Title: Bos taurus MRPL40 (Mitochondrial ribosomal protein L40) [F1N1R3]

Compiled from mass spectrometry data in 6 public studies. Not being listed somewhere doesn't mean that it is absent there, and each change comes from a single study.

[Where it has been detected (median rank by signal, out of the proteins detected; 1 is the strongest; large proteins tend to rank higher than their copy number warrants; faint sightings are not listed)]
• granulosa cells: rank 1500 of 4100 (1 study)
• kidney: rank 2400 of 5200 (1 study)
• MDBK cells: rank 1900 of 3100 (1 study)
• myoblasts: rank 2300 of 4800 (1 study)
• MDBK cells (Bos taurus with Caprine alphaherpesvirus 1): rank 1900 of 3100 (1 study)
• testis: rank 2400 of 4400 (1 study)

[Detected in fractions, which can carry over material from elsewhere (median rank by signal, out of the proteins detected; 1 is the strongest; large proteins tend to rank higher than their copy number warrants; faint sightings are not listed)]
• heart, mitochondria: rank 480 of 3500 (1 study)